## Schizosaccharomyces pombe vti1 (Vesicle transport v-SNARE protein vti1)

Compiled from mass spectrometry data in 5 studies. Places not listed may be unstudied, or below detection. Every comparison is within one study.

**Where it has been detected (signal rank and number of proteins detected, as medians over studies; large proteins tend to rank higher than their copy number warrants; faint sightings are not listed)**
cultured cells — rank 1000 of 3000 (2 studies, 970 to 1100)

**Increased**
fission yeast p41-nmt1:slp1 cells grown in EMM | thiamine (4 h, slp1 repression) vs 0 h | 2.4x (n=4)
fission yeast p41-nmt1:slp1 cells grown in EMM | thiamine (5 h, slp1 repression) vs 0 h | 2.5x (n=4)
fission yeast p41-nmt1:slp1 cells grown in EMM | thiamine (6 h, slp1 repression) vs 0 h | 1.6x (n=4)
Schizosaccharomyces pombe whole-cell lysates | phosphate-free medium for 8 h vs before starvation | 1.4x
Schizosaccharomyces pombe whole-cell lysates | phosphate-free medium for 12 h vs before starvation | 1.4x
Schizosaccharomyces pombe whole-cell lysates | phosphate-free medium for 24 h vs before starvation | 1.3x

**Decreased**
culture medium of Schizosaccharomyces pombe cells grown in defined synthetic medium for 12 h | phosphate starvation for 12 h vs phosphate-replete medium | 1.6x (n=3)